# Gossypium hirsutum LOC107887413 (Aconitate hydratase) [A0A1U8HM66]

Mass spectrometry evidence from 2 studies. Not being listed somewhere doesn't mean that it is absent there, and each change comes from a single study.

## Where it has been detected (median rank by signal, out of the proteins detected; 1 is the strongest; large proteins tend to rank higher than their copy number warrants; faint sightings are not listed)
* mature pollen; rank 390 of 4400 (1 study)
* pollen; rank 170 of 810 (1 study)
* pollen, binucleate microspore stage; rank 790 of 4500 (1 study)
* pollen, uninucleate microspore stage; rank 1200 of 4400 (1 study)
* pollen, tetrad stage; rank 1400 of 4400 (1 study)
* anther; rank 1600 of 3100 (1 study)
* leaf; rank 2100 of 3000 (1 study)